**Felis catus NADH dehydrogenase [ubiquinone] 1 subunit C2 (NDUFC2) [M3XBJ5]**

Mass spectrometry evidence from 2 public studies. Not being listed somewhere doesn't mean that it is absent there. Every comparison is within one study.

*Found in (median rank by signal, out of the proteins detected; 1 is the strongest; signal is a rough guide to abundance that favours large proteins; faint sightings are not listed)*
  skeletal muscle: #93 of 2100 (1 study)
  oocytes: #620 of 3200 (1 study)
  connective tissue: #520 of 1800 (1 study)